**Rattus norvegicus Cmya5 (Cardiomyopathy-associated protein 5)**

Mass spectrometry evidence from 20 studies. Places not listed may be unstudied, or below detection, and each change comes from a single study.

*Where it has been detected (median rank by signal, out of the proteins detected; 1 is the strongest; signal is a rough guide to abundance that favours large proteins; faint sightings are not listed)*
  left atrium — #330 of 5600 (1 study)
  right atrium — #340 of 5700 (1 study)
  left ventricle — #470 of 5400 (1 study)
  right ventricle — #560 of 5300 (1 study)
  heart — #710 of 4200 (9 studies, middle half 430 to 780)
  heart left ventricle — #680 of 3300 (4 studies, 150 to 1300)
  plantaris muscle — #450 of 1100 (1 study)
  skeletal muscle — #940 of 3400 (1 study)
  cardiomyocytes — #3000 of 5500 (1 study)
  atrial cardiomyocytes — #3000 of 4400 (1 study)

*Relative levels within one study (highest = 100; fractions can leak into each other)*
  skeletal muscle 100, kidney 12, testis 7

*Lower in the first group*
  neonatal rat ventricular myocytes in culture; Tbx18 transduction vs GFP transduction: 2.1-fold (n=5)

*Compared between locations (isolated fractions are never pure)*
  femoral bone tissue of rats; defect callus with scaffold vs contralateral bone, diabetic rats, 21 days: 1.5-fold higher (n=4)
  heart tissue of rats; right atrium vs right ventricle: 1.7-fold higher (n=3)
  Rattus norvegicus; leg muscle vs kidney: 9.1-fold higher (n=4)